**C4B63_28g54 Dynein intermediate chain 1, axonemal, Trypanosoma cruzi [A0A2V2VBT8]**

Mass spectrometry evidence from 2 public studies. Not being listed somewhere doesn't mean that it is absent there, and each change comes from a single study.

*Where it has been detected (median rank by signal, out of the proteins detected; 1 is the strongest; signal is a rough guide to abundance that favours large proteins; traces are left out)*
- trypomastigotes | #620 of 2300 (1 study)
- cultured cells (Trypanosoma cruzi with Rattus norvegicus) | #850 of 3100 (1 study)
- cultured cells | #910 of 3200 (1 study)

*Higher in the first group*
- metacyclic trypomastigotes vs epimastigotes — Trypanosoma cruzi Sylvio X10 metacyclic trypomastigotes purified from culture vs Trypanosoma cruzi Sylvio X10 epimastigotes from axenic culture — 2.9-fold (n=4)
- cell-derived trypomastigotes vs epimastigotes — Trypanosoma cruzi Sylvio X10 cell culture-derived trypomastigotes from infected H9-C2 cardiomyocyte cultures vs Trypanosoma cruzi Sylvio X10 epimastigotes from axenic culture — 2.1-fold (n=4)